Saccharomyces cerevisiae Cystathionine beta-lyase (STR3)

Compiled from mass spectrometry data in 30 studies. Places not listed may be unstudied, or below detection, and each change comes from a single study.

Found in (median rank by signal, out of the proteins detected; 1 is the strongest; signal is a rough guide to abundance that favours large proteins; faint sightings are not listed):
  cultured cells: rank 1300 of 3400 (18 studies, middle half 920 to 1500)

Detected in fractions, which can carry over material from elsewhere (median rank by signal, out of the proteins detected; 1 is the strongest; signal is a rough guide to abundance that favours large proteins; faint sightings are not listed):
  cultured cells, mitochondria: rank 930 of 4100 (1 study)

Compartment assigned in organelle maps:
  endoplasmic reticulum (UniProt gives cytoplasm and nucleus): yeast cells
  peroxisome (UniProt gives cytoplasm and nucleus): yeast cells

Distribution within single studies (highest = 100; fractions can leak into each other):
  fractions of cultured cells: crude membranes 100, ER membranes, Rtn1 immunoisolation 60, whole 38, carbonate-washed membranes 35

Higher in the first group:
  tunicamycin (4 h) vs untreated, in rpn4 deletion cells, in wild-type Saccharomyces cerevisiae cells grown in SCD medium: 2.8x (n=4)
  42 °C for 60 min vs 25 °C, wild type, in Saccharomyces cerevisiae cells: quantified only in WT pellet 42C (n=3)
  42 °C for 60 min vs 25 °C, Hsf1-depleted Msn2/4-deleted cells, in Saccharomyces cerevisiae cells: quantified only in Mutant pellet 42C (n=3)
  37 °C for 60 min vs 25 °C, Hsf1-depleted Msn2/4-deleted cells, in Saccharomyces cerevisiae cells: quantified only in Mutant pellet 37C (n=3)
  Hsf1 depletion with Msn2/Msn4 deletion vs wild type, at 37 °C for 60 min, in Saccharomyces cerevisiae cells: 3x (n=3)
  PAN3 deletion vs wild type, in Saccharomyces cerevisiae cells: 1.8x (n=4)
  pho81 deletion vs wild type, both under phosphate starvation, in Saccharomyces cerevisiae W303-derived yeast cells: 1.7x (n=3)
  atg13 pho81 double deletion vs wild type, both under phosphate starvation, in Saccharomyces cerevisiae W303-derived yeast cells: 1.8x (n=3)
  PSD1 overexpression import stress vs no stress, in whole-cell lysates of W303 yeast expressing V5-Pdr3: 1.5x (n=3)
  prior heat shock vs no heat shock, 1 h glucose starvation, in haploid Saccharomyces cerevisiae cells grown in SCD medium: 2.7x (n=4)
  prior heat shock vs no heat shock, 20 h glucose starvation, in haploid Saccharomyces cerevisiae cells grown in SCD medium: 2.7x (n=4)
  prior heat shock vs no heat shock, 1 h glucose starvation with antimycin A, in haploid Saccharomyces cerevisiae cells grown in SCD medium: 2.1x (n=4)
  prior heat shock vs no heat shock, 20 h glucose starvation with antimycin A, in haploid Saccharomyces cerevisiae cells grown in SCD medium: 2.7x (n=4)

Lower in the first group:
  Zeocin vs untreated, in arp8 deletion cells, in whole-cell extract of alpha-factor G1-arrested Saccharomyces cerevisiae cells: 1.4x (n=3)
  oleate vs glucose as carbon source, in whole cells of Saccharomyces cerevisiae strain BY4741: 11x (n=4)

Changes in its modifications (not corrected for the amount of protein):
  S456 phosphorylation (P53101): nitrogen starvation vs exponential growth, wild type, in Saccharomyces cerevisiae wild-type cells grown in synthetic dextrose complete medium: 7.8x higher (n=6)